Title: Rattus norvegicus Acidic leucine-rich nuclear phosphoprotein 32 family member B (Anp32b)

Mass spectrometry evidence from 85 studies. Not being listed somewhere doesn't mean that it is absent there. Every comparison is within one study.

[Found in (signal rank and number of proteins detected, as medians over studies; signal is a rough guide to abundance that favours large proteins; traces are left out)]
heart primordium  no. 210 of 7200 (1 study)
primitive heart tube  no. 270 of 7100 (1 study)
spleen  no. 230 of 2600 (1 study)
INS-1E cells  no. 380 of 6300 (2 studies, 330 to 430)
oligodendrocyte precursor cells  no. 300 of 3400 (1 study)
astrocytes  no. 250 of 2200 (2 studies, 200 to 290)
cardiomyocytes  no. 290 of 3000 (3 studies, 260 to 1400)
PC12 cells  no. 320 of 3600 (3 studies, 73 to 750)
RCS cells  no. 320 of 3400 (1 study)
INS-1 cells  no. 410 of 5000 (1 study)
lung  no. 420 of 5100 (3 studies, 200 to 570)
bone marrow mesenchymal stromal cells  no. 510 of 7300 (1 study)
cardiac fibroblasts  no. 320 of 2800 (1 study)
NR8383 cells  no. 400 of 3700 (2 studies, 320 to 480)
cultured neuronal cells  no. 570 of 6300 (1 study)
C6 cells  no. 230 of 1100 (2 studies, 180 to 290)
kidney tubules  no. 630 of 5900 (1 study)
glomerulus  no. 660 of 6200 (1 study)
NR8383 macrophages  no. 310 of 1300 (1 study)
thymus  no. 540 of 3800 (1 study)
R28 cells  no. 590 of 4200 (1 study)
testis  no. 520 of 3000 (4 studies, 420 to 660)
trigeminal ganglion  no. 690 of 4800 (1 study)
Sertoli cells  no. 680 of 4400 (1 study)
atrial cardiomyocytes  no. 690 of 4400 (1 study)
retina  no. 290 of 690 (1 study)
submandibular gland  no. 770 of 4700 (1 study)
left atrium  no. 940 of 5600 (1 study)
bronchoalveolar lavage fluid  no. 420 of 1100 (1 study)
prostate  no. 790 of 3900 (1 study)
kidney  no. 820 of 4000 (6 studies, 420 to 910)
colon  no. 570 of 1800 (1 study)
right atrium  no. 1000 of 5700 (1 study)
INS-1 832/13 cells  no. 780 of 3200 (1 study)
cortical neurons  no. 800 of 3300 (2 studies, 560 to 1000)
primary hepatocytes  no. 680 of 2200 (1 study)
cerebellum molecular layer  no. 1100 of 5100 (1 study)
spermatocytes  no. 1000 of 4300 (1 study)
heart ventricle  no. 800 of 2100 (1 study)
skeletal muscle  no. 910 of 2600 (2 studies, 760 to 1100)
right ventricle  no. 1300 of 5300 (1 study)
liver  no. 990 of 2800 (11 studies, middle half 840 to 1300)
liver microtissues  no. 580 of 880 (1 study)
left ventricle  no. 1400 of 5400 (1 study)
cardiomyocyte-neuron co-culture  no. 1000 of 2500 (1 study)
nucleus accumbens  no. 1600 of 5900 (2 studies, 540 to 2600)
heart  no. 1400 of 4100 (8 studies, middle half 1200 to 2200)
cerebellar white matter  no. 1500 of 4900 (1 study)
heart left ventricle  no. 1300 of 3300 (4 studies, 670 to 2400)
medial amygdala  no. 1600 of 4500 (1 study)
hippocampus  no. 1700 of 5200 (6 studies, 940 to 3700)
spinal cord  no. 1800 of 5500 (4 studies, 1100 to 3300)
brain  no. 1400 of 3200 (9 studies, middle half 1300 to 1500)
spermatids  no. 1600 of 4200 (1 study)
muscle  no. 930 of 1400 (1 study)
visual cortex  no. 1100 of 1900 (1 study)
frontal cortex  no. 2200 of 5800 (2 studies, 1300 to 3200)
medial prefrontal cortex  no. 2100 of 4500 (1 study)
neurointermediate lobe of pituitary  no. 3600 of 7000 (1 study)

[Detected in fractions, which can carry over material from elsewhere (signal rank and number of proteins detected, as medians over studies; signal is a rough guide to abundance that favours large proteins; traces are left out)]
INS-1E cells, cytoplasm  no. 270 of 6800 (1 study)
INS-1E cells, membranes  no. 1100 of 9300 (1 study)
PC12 cells, culture medium  no. 550 of 1900 (1 study)
cultured neuronal cells, culture medium  no. 790 of 2900 (1 study)
INS-1E cells, nucleus  no. 2100 of 9300 (1 study)

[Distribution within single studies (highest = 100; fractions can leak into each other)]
spleen 100, lung 37, testis 34, liver 27, down to brain 10
fractions of INS-1E cells: cytoplasm 100, whole 58, membranes 11, nucleus 7

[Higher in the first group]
3 days of differentiation vs undifferentiated myoblasts [membrane-enriched fraction of rat L6 myoblast cell line differentiated into myotubes]: 1.6-fold (n=3)
7-day myotubes vs undifferentiated myoblasts [membrane-enriched fraction of rat L6 myoblast cell line differentiated into myotubes]: 1.7-fold (n=3)
Torin1 vs untreated, Tex264 knockout [rat RCS chondrosarcoma cells]: 1.7-fold (n=4)

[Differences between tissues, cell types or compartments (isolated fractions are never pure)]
membrane fraction vs total lysate [Rattus norvegicus INS-1E cells]: 5.3-fold lower (n=3)
nucleus vs total lysate [Rattus norvegicus INS-1E cells]: 8.5-fold lower (n=3)
left atrium vs left ventricle [heart tissue of rats]: 1.5-fold higher (n=3)
liver vs brain [Rattus norvegicus]: 2.5-fold higher (n=8, technical repeats)
skeletal muscle vs liver, both fresh frozen [Rattus norvegicus]: 1.5-fold lower (n=4)
testis vs liver, both fresh frozen [Rattus norvegicus]: 1.7-fold higher (n=4)
testis vs kidney [Rattus norvegicus]: 1.7-fold higher (n=4)

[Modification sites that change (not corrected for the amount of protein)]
T265 phosphorylation (Q9EST6): hyperosmotic stress vs untreated [differentiated rat L6 myotubes]: 4.3-fold lower (n=3)